Title: Rattus norvegicus Pcdhgc3 (Protein Pcdhgc3)

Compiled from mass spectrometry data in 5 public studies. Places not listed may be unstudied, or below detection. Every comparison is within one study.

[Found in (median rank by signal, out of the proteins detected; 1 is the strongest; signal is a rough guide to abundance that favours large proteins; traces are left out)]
• urine — rank 1100 of 1900 (1 study)
• hippocampus — rank 3500 of 8500 (2 studies, 3400 to 3600)
• neurointermediate lobe of pituitary — rank 4400 of 7800 (1 study)

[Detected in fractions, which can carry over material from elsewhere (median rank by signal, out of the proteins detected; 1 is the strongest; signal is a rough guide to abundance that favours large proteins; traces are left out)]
• L6 myoblasts, membranes — rank 940 of 6200 (1 study)

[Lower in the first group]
• 3 days of differentiation vs undifferentiated myoblasts, in membrane-enriched fraction of rat L6 myoblast cell line differentiated into myotubes: 1.6× (n=3)
• 7-day myotubes vs undifferentiated myoblasts, in membrane-enriched fraction of rat L6 myoblast cell line differentiated into myotubes: 2× (n=3)